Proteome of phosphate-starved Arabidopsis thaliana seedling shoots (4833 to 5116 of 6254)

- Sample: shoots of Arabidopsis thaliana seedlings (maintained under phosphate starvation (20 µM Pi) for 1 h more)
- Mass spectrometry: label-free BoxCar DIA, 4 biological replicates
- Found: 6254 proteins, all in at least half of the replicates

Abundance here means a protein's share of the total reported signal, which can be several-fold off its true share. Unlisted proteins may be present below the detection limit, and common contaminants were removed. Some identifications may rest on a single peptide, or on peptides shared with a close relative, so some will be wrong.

- ATJ2 – Chaperone protein dnaJ 2	6.9 ppm
- ABCB6 – ABC transporter B family member 6	6.9 ppm
- AT5G23760.1	6.9 ppm
- AT5G16260.1	6.9 ppm
- AT4G08810.1	6.9 ppm
- CAMTA6 – Calmodulin-binding transcription activator 6	6.9 ppm
- THAS1 – Thalianol synthase 1	6.9 ppm
- PNG1 – Peptide-N(4)-(N-acetyl-beta-glucosaminyl)asparagine amidase	6.9 ppm
- GRXC4 – Glutaredoxin-C4	6.9 ppm
- CLT1 – Protein CLT1, chloroplastic	6.9 ppm
- SNC1 – Protein SUPPRESSOR OF npr1-1, CONSTITUTIVE 1	6.9 ppm
- At1g26460 – Pentatricopeptide repeat-containing protein At1g26460, mitochondrial	6.9 ppm
- At1g26690 – Transmembrane emp24 domain-containing protein p24delta9	6.9 ppm
- GUX3 – Putative UDP-glucuronate:xylan alpha-glucuronosyltransferase 3	6.9 ppm
- ERF1-1 – Eukaryotic peptide chain release factor subunit 1-1	6.9 ppm
- PAT24 – Protein S-acyltransferase 24	6.9 ppm
- HMGA – HMG-Y-related protein A	6.9 ppm
- AT2G18740.1	6.8 ppm
- PLR3 – Probable pinoresinol-lariciresinol reductase 3	6.8 ppm
- FTSHI1 – Probable inactive ATP-dependent zinc metalloprotease FTSHI 1, chloroplastic	6.8 ppm
- GSTU10 – Glutathione S-transferase U10	6.8 ppm
- AVT6C – Amino acid transporter AVT6C	6.8 ppm
- At1g19600 – At1g19600	6.8 ppm
- PRS3 – Ribose-phosphate pyrophosphokinase 3, chloroplastic	6.8 ppm
- At4g13550 – Uncharacterized protein At4g13550	6.8 ppm
- PSAH2/PSAH1 – Photosystem I reaction center subunit VI-2, chloroplastic	6.8 ppm
- At1g12010 – 1-aminocyclopropane-1-carboxylate oxidase 3	6.8 ppm
- At1g45015 – MD-2-related lipid recognition domain-containing protein	6.8 ppm
- At4g33625 – At4g33625	6.8 ppm
- At2g42710 – Uncharacterized protein At2g42710	6.8 ppm
- At1g06060 – LisH and RanBPM domains containing protein	6.8 ppm
- At4g02480 – Uncharacterized protein At4g02480	6.8 ppm
- FLS1 – Flavonol synthase/flavanone 3-hydroxylase	6.8 ppm
- CTPA2 – Carboxyl-terminal-processing peptidase 2, chloroplastic	6.8 ppm
- MO1 – Monooxygenase 1	6.7 ppm
- GPP2 – (DL)-glycerol-3-phosphatase 2	6.7 ppm
- CXE20 – Carboxylesterase 20	6.7 ppm
- LACS2 – Long chain acyl-CoA synthetase 2	6.7 ppm
- At1g17620 – (thale cress) hypothetical protein	6.7 ppm
- HSP17.6B – 17.6 kDa class I heat shock protein 2	6.7 ppm
- At3g11800 – (thale cress) hypothetical protein	6.7 ppm
- ndhN – NAD(P)H-quinone oxidoreductase subunit N, chloroplastic	6.7 ppm
- POT13 – Potassium transporter 13	6.7 ppm
- At1g27752 – Ubiquitin system component Cue protein	6.7 ppm
- At5g11230 – Probable sugar phosphate/phosphate translocator At5g11230	6.7 ppm
- At5g38930 – Germin-like protein subfamily 1 member 10	6.7 ppm
- At5g53230 – KIB1-4 beta-propeller domain-containing protein	6.7 ppm
- UGT76C4 – UDP-glycosyltransferase 76C4	6.7 ppm
- SOT11 – Cytosolic sulfotransferase 11	6.7 ppm
- JAL46 – Jacalin-related lectin 46	6.7 ppm
- NPF8.1 – Protein NRT1/ PTR FAMILY 8.1	6.7 ppm
- At3g02900 – Low-density receptor-like protein	6.6 ppm
- UBP1C – Oligouridylate-binding protein 1C	6.6 ppm
- At1g16445 – tRNA (mnm(5)s(2)U34)-methyltransferase, chloroplastic	6.6 ppm
- AT1G19900.1	6.6 ppm
- AXR1 – NEDD8-activating enzyme E1 regulatory subunit AXR1	6.6 ppm
- VPS26B – Vacuolar protein sorting-associated protein 26B	6.6 ppm
- PVA41 – Vesicle-associated protein 4-1	6.6 ppm
- PRA1F3 – PRA1 family protein F3	6.6 ppm
- JAL32 – Jacalin-related lectin 32	6.6 ppm
- GMD1 – GDP-mannose 4,6 dehydratase 1	6.6 ppm
- TPS10 – Probable alpha,alpha-trehalose-phosphate synthase [UDP-forming] 10	6.6 ppm
- TET9 – Tetraspanin-9	6.6 ppm
- EXPA18 – Expansin-A18	6.6 ppm
- RAF24 – RAF-like serine/threonine-protein kinase 24	6.6 ppm
- RPN8B – 26S proteasome non-ATPase regulatory subunit 7 homolog B	6.6 ppm
- AT1G24793.1	6.6 ppm
- VPS53 – Vacuolar protein sorting-associated protein 53 A	6.6 ppm
- At3g47040 – Glycosyl hydrolase family protein	6.5 ppm
- NUP160 – Nuclear pore complex protein NUP160	6.5 ppm
- At3g60415 – Phosphoglycerate mutase family protein	6.5 ppm
- At1g59520 – (thale cress) hypothetical protein	6.5 ppm
- AT1G42470.1	6.5 ppm
- At3g24530 – AAA-type ATPase family protein / ankyrin repeat family protein	6.5 ppm
- PP2C42 – Probable protein phosphatase 2C 42	6.5 ppm
- PBL27 – Serine/threonine-protein kinase PBL27	6.5 ppm
- RLK7 – Receptor-like protein kinase 7	6.5 ppm
- At2g20050/At2g20040 – Protein phosphatase 2C and cyclic nucleotide-binding/kinase domain-containing protein	6.5 ppm
- DUF7 – DUF724 domain-containing protein 7	6.5 ppm
- HAM1 – Histone acetyltransferase of the MYST family 1	6.5 ppm
- SEU – Transcriptional corepressor SEUSS	6.5 ppm
- petC – Cytochrome b6-f complex iron-sulfur subunit, chloroplastic	6.5 ppm
- At1g77260 – Probable methyltransferase PMT10	6.5 ppm
- AL3 – PHD finger protein ALFIN-LIKE 3	6.4 ppm
- COB – Protein COBRA	6.4 ppm
- At1g29350 – RNA polymerase II degradation factor-like protein (DUF1296)	6.4 ppm
- GPP1 – (DL)-glycerol-3-phosphatase 1, mitochondrial	6.4 ppm
- MAP1A – Methionine aminopeptidase 1A	6.4 ppm
- SAC4 – Phosphoinositide phosphatase SAC4	6.4 ppm
- MCM4 – DNA replication licensing factor MCM4	6.4 ppm
- NDX1 – Protein NEOXANTHIN-DEFICIENT 1	6.4 ppm
- UXS2 – UDP-glucuronic acid decarboxylase 2	6.4 ppm
- At1g03350 – BSD domain-containing protein	6.4 ppm
- PER66 – Peroxidase 66	6.4 ppm
- CAO – Signal recognition particle 43 kDa protein, chloroplastic	6.4 ppm
- AOX3 – Ubiquinol oxidase 3, mitochondrial	6.4 ppm
- At2g36410 – Expressed protein	6.4 ppm
- OS9 – Protein OS-9 homolog	6.4 ppm
- At5g53970 – Probable aminotransferase TAT2	6.4 ppm
- At4g32130 – ER membrane protein complex subunit 7 homolog	6.4 ppm
- SMT3 – 24-methylenesterol C-methyltransferase 3	6.4 ppm
- SIA1 – Sialyltransferase-like protein 1	6.4 ppm
- PRORP3 – Proteinaceous RNase P 3	6.4 ppm
- At2g32600 – At2g32600/T26B15.16	6.4 ppm
- At1g48230 – Probable sugar phosphate/phosphate translocator At1g48230	6.3 ppm
- AGM2 – Arabinogalactan O-methyltransferase 2	6.3 ppm
- RPS21C – Small ribosomal subunit protein eS21y	6.3 ppm
- ADF8 – Actin-depolymerizing factor 8	6.3 ppm
- At2g37160 – Uncharacterized protein At2g37160	6.3 ppm
- DDI1 – Protein DNA-DAMAGE INDUCIBLE 1	6.3 ppm
- S-ACP-DES5 – Stearoyl-[acyl-carrier-protein] 9-desaturase 5, chloroplastic	6.3 ppm
- At5g30490 – (thale cress) hypothetical protein	6.3 ppm
- PAD2 – Proteasome subunit alpha type-7-B	6.3 ppm
- At2g23540 – GDSL esterase/lipase At2g23540	6.3 ppm
- At3g52640/At3g52650 – Nicastrin	6.3 ppm
- At5g65685 – starch synthase	6.3 ppm
- GRXC5 – Glutaredoxin-C5, chloroplastic	6.3 ppm
- AT5G48430.1	6.3 ppm
- EIF4E1 – Eukaryotic translation initiation factor 4E-1	6.3 ppm
- rpoC1 – DNA-directed RNA polymerase subunit beta'	6.3 ppm
- At3g07680 – Transmembrane emp24 domain-containing protein p24beta2	6.3 ppm
- SWEETIE – Protein SWEETIE	6.2 ppm
- At1g13820 – Alpha/beta-Hydrolases superfamily protein	6.2 ppm
- At2g27730 – Uncharacterized protein At2g27730, mitochondrial	6.2 ppm
- JOX3 – Jasmonate-induced oxygenase 3	6.2 ppm
- GLUTRBP – Glutamyl-tRNA reductase-binding protein, chloroplastic	6.2 ppm
- HHT1 – Omega-hydroxypalmitate O-feruloyl transferase	6.2 ppm
- RABA2B – Ras-related protein RABA2b	6.2 ppm
- CPK8 – Calcium-dependent protein kinase 8	6.2 ppm
- PU1 – Pullulanase 1, chloroplastic	6.2 ppm
- AT3G05000.1	6.2 ppm
- At3g05600 – soluble epoxide hydrolase	6.1 ppm
- BRR2C – DExH-box ATP-dependent RNA helicase DExH14	6.1 ppm
- AT4G17100.1	6.1 ppm
- SAR1B – Small COPII coat GTPase SAR1B	6.1 ppm
- At1g22970 – Cyclin-D1-binding protein	6.1 ppm
- At2g38770 – Uncharacterized protein At2g38770	6.1 ppm
- NOP5-2 – Probable nucleolar protein 5-2	6.1 ppm
- STO9 – Cytosolic sulfotransferase 9	6.1 ppm
- PAP15 – Purple acid phosphatase 15	6.1 ppm
- PXN – Peroxisomal nicotinamide adenine dinucleotide carrier	6.1 ppm
- At4g08690 – (thale cress) hypothetical protein	6.1 ppm
- AT1G70480.1	6.1 ppm
- WLIM1 – LIM domain-containing protein WLIM1	6.1 ppm
- PRORP1 – Proteinaceous RNase P 1, chloroplastic/mitochondrial	6.1 ppm
- AHL – 3',5'-bisphosphate nucleotidase AHL	6.1 ppm
- CYP75B1 – Flavonoid 3'-monooxygenase	6 ppm
- At5g27390 – PsbP C-terminal domain-containing protein	6 ppm
- At1g30470 – SIT4 phosphatase-associated family protein	6 ppm
- ATTI1 – Defensin-like protein 195	6 ppm
- STR16 – Thiosulfate sulfurtransferase 16, chloroplastic	6 ppm
- CML14 – Probable calcium-binding protein CML14	6 ppm
- At2g15860 – DUF7798 domain-containing protein	6 ppm
- MEE23 – Monolignol oxidoreductase AtBBE-like 15	6 ppm
- At3g44380 – Water stress and hypersensitive response domain-containing protein	6 ppm
- CYP710A4 – Cytochrome P450 710A4	6 ppm
- DCAF1 – DDB1- and CUL4-associated factor homolog 1	6 ppm
- At3g03570 – (thale cress) hypothetical protein	6 ppm
- At4g39420 – Spatacsin carboxy-terminus protein	5.9 ppm
- At1g06900 – Nardilysin-like	5.9 ppm
- At4g23420 – NAD(P)-binding Rossmann-fold superfamily protein	5.9 ppm
- SFP1 – Sugar transporter ERD6-like 17	5.9 ppm
- SGR2 – Phospholipase SGR2	5.9 ppm
- RD22 – BURP domain protein RD22	5.9 ppm
- AT3G63160.1	5.9 ppm
- At5g11340 – Acyl-CoA N-acyltransferases (NAT) superfamily protein	5.9 ppm
- BPA1 – Binding partner of ACD11 1	5.9 ppm
- ABCB1 – ABC transporter B family member 1	5.8 ppm
- LKHA4 – Leucine aminopeptidase	5.8 ppm
- At3g10130 – Heme-binding-like protein At3g10130, chloroplastic	5.8 ppm
- AT3G24160.1	5.8 ppm
- At5g06360 – Ribosome biogenesis protein NSA2 homolog	5.8 ppm
- At3g15260 – Probable protein phosphatase 2C 39	5.8 ppm
- ADF4 – Actin-depolymerizing factor 4	5.8 ppm
- CBSDUF6 – DUF21 domain-containing protein At4g33700	5.8 ppm
- RPL21M – Large ribosomal subunit protein bL21m	5.8 ppm
- COBL8 – COBRA-like protein 8	5.8 ppm
- FAO4B – Long-chain-alcohol oxidase FAO4B	5.8 ppm
- RPL36C – Large ribosomal subunit protein eL36x	5.7 ppm
- SDR2b – Short-chain dehydrogenase/reductase 2b	5.7 ppm
- MVD2 – Diphosphomevalonate decarboxylase MVD2, peroxisomal	5.7 ppm
- At3g20230 – Ribosomal L18p/L5e family protein	5.7 ppm
- VIP6 – Protein CTR9 homolog	5.7 ppm
- STL1 – Probable glycosyltransferase STELLO1	5.7 ppm
- LTPG6 – Non-specific lipid transfer protein GPI-anchored 6	5.7 ppm
- ACBP2 – Acyl-CoA-binding domain-containing protein 2	5.7 ppm
- UGT76E11 – UDP-glycosyltransferase 76E11	5.7 ppm
- AHL1 – AT-hook motif nuclear-localized protein 1	5.7 ppm
- CBSX2 – CBS domain-containing protein CBSX2, chloroplastic	5.7 ppm
- At5g03370 – acylphosphatase	5.7 ppm
- At3g61490 – Pectin lyase-like superfamily protein	5.7 ppm
- RLK902 – Probable inactive receptor kinase RLK902	5.7 ppm
- RPL30C – Large ribosomal subunit protein eL30x	5.7 ppm
- MLP329 – MLP-like protein 329	5.7 ppm
- At3g18940 – Uncharacterized protein At3g18940	5.7 ppm
- At2g23390 – Uncharacterized protein	5.7 ppm
- ATAB2 – Protein TAB2 homolog, chloroplastic	5.7 ppm
- At2g39670 – Radical SAM superfamily protein	5.7 ppm
- At3g26700 – non-specific serine/threonine protein kinase	5.7 ppm
- COG8 – Conserved oligomeric Golgi complex subunit 8	5.6 ppm
- At4g34290 – (thale cress) hypothetical protein	5.6 ppm
- At2g12550 – Uncharacterized protein At2g12550	5.6 ppm
- RNU1 – U1 small nuclear ribonucleoprotein 70 kDa	5.6 ppm
- At5g52970 – Thylakoid lumenal 15.0 kDa protein 2, chloroplastic	5.6 ppm
- CYP71A13 – Indoleacetaldoxime dehydratase	5.6 ppm
- At1g58060 – DExH-box ATP-dependent RNA helicase DExH7, chloroplastic	5.6 ppm
- At4g23510 – Disease resistance protein (TIR-NBS-LRR class) family	5.6 ppm
- MOR1 – Protein MOR1	5.6 ppm
- MAEA – Protein MAEA homolog	5.6 ppm
- At5g40450 – Uncharacterized protein At5g40450	5.6 ppm
- UBA2A – UBP1-associated protein 2A	5.6 ppm
- ACBP4 – Acyl-CoA-binding domain-containing protein 4	5.5 ppm
- At5g17530 – phosphoglucomutase (alpha-D-glucose-1,6-bisphosphate-dependent)	5.5 ppm
- PMEI7 – Pectinesterase inhibitor 7	5.5 ppm
- At1g75040 – Pathogenesis-related protein 5	5.5 ppm
- CRCK3 – Calmodulin-binding receptor-like cytoplasmic kinase 3	5.5 ppm
- RRP5 – rRNA biogenesis protein RRP5	5.5 ppm
- At3g11560 – Uncharacterized protein At3g11560	5.5 ppm
- ARR1/ARR2 – Two-component response regulator ARR1	5.5 ppm
- At5g60530 – Late embryogenesis abundant (LEA) protein-like protein	5.5 ppm
- At1g51840 – Malectin-like domain-containing protein	5.5 ppm
- GAE1 – UDP-glucuronate 4-epimerase 1	5.5 ppm
- At1g44800 – WAT1-related protein At1g44800	5.5 ppm
- At5g15810 – tRNA (guanine(26)-N(2))-dimethyltransferase 1	5.5 ppm
- PLIP3 – Phospholipase A1 PLIP3, chloroplastic	5.5 ppm
- At4g33400 – Dem-like protein	5.4 ppm
- At4g10000 – Thioredoxin family protein	5.4 ppm
- CGR3 – Probable pectin methylesterase CGR3	5.4 ppm
- SH3P3 – SH3 domain-containing protein 3	5.4 ppm
- NCER1 – Neutral ceramidase 1	5.4 ppm
- IQD32 – Protein IQ-DOMAIN 32	5.4 ppm
- GCS2 – Alpha-glucosidase 2	5.4 ppm
- At4g00165 – Putative lipid-binding protein At4g00165	5.4 ppm
- AHB2 – Anaerobic nitrite reductase AHB2	5.4 ppm
- At1g27090 – (thale cress) hypothetical protein	5.4 ppm
- At3g19000 – 2-oxoglutarate (2OG) and Fe(II)-dependent oxygenase superfamily protein	5.4 ppm
- CCR4-6 – Carbon catabolite repressor protein 4 homolog 6	5.4 ppm
- HXK3 – Hexokinase-3	5.4 ppm
- RBL18 – Rhomboid-like protein 18	5.4 ppm
- CB5LP – Cytochrome B5-like protein	5.4 ppm
- UREG – Urease accessory protein G	5.3 ppm
- PCAP2 – Plasma membrane-associated cation-binding protein 2	5.3 ppm
- IRX14 – Beta-1,4-xylosyltransferase IRX14	5.3 ppm
- RPL35AB – Large ribosomal subunit protein eL33z	5.3 ppm
- RPS21B – Small ribosomal subunit protein eS21z	5.3 ppm
- At3g51350 – Eukaryotic aspartyl protease family protein	5.3 ppm
- At4g39680 – SAP domain-containing protein	5.3 ppm
- At1g29530 – At1g29530	5.3 ppm
- At1g52780 – RING-type E3 ubiquitin transferase	5.3 ppm
- LTPG28 – Non-specific lipid transfer protein GPI-anchored 28	5.3 ppm
- CLASP – CLIP-associated protein	5.3 ppm
- EXL1 – GDSL esterase/lipase EXL1	5.3 ppm
- SPI – Protein SPIRRIG	5.3 ppm
- SR1IP1 – BTB/POZ domain-containing protein SR1IP1	5.3 ppm
- GRXC2 – Glutaredoxin-C2	5.3 ppm
- At4g11160 – Translation initiation factor IF-2, mitochondrial	5.3 ppm
- APEM9 – Protein APEM9	5.3 ppm
- At3g54130 – Ataxin-3 homolog	5.2 ppm
- SDC – Serine decarboxylase	5.2 ppm
- TPS5 – Alpha,alpha-trehalose-phosphate synthase [UDP-forming] 5	5.2 ppm
- At5g16120 – Serine aminopeptidase S33 domain-containing protein	5.2 ppm
- At5g16730 – WEB family protein At5g16730, chloroplastic	5.2 ppm
- At5g24740 – VPS13-like protein	5.2 ppm
- P4H2 – Prolyl 4-hydroxylase 2	5.2 ppm
- At4g18970/At5g45670 – GDSL esterase/lipase At4g18970	5.2 ppm
- AT3G23700.1	5.2 ppm
- SCD1 – DENN domain and WD repeat-containing protein SCD1	5.2 ppm
- At1g14010 – Transmembrane emp24 domain-containing protein p24delta7	5.2 ppm
- CCZ1B – Vacuolar fusion protein CCZ1 homolog B	5.1 ppm
- SK2 – Shikimate kinase 2, chloroplastic	5.1 ppm
- At2g25240 – Serpin-Z10	5.1 ppm
- At4g24350 – Phosphorylase superfamily protein	5.1 ppm
- At4g18460 – D-aminoacyl-tRNA deacylase	5.1 ppm
- HS1 – Stress-response A/B barrel domain-containing protein HS1	5.1 ppm
- PCO3 – Plant cysteine oxidase 3	5.1 ppm
- OBE3 – Protein OBERON 3	5.1 ppm
- TPS30 – Terpenoid synthase 30	5.1 ppm
- INVB – Probable alkaline/neutral invertase B	5.1 ppm
- ADS3 – Palmitoyl-monogalactosyldiacylglycerol delta-7 desaturase, chloroplastic	5.1 ppm
- AXS1 – UDP-D-apiose/UDP-D-xylose synthase 1	5.1 ppm
- At2g47970 – NPL4-like protein 2	5.1 ppm
- DHAPRD – Glycerol-3-phosphate dehydrogenase [NAD(+)] 1, chloroplastic	5.1 ppm
- DEX1 – Protein DEFECTIVE IN EXINE FORMATION 1	5.1 ppm
- RUS6 – Protein root UVB sensitive 6	5.1 ppm